# Gallus gallus LLGL1 Uncharacterized protein

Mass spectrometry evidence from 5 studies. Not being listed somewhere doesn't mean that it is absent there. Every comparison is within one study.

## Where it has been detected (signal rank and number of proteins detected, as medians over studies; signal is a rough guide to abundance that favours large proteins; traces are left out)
- brain | rank 760 of 6300 (1 study)
- chondrogenic micromass culture | rank 2000 of 5900 (1 study)
- bursa of Fabricius (Gallus gallus with Reticuloendotheliosis virus) | rank 2100 of 5600 (1 study)
- midbrain | rank 2100 of 5800 (1 study)

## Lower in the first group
- day 15 vs day 1 of chondrogenic culture — chondrogenic micromass cultures from chicken embryonic limb bud chondroprogenitor cells — 1.9x (n=3)

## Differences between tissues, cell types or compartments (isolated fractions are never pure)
- migrasomes (collagen) vs cell body — Gallus gallus embryo cells — 1.6x higher (n=3)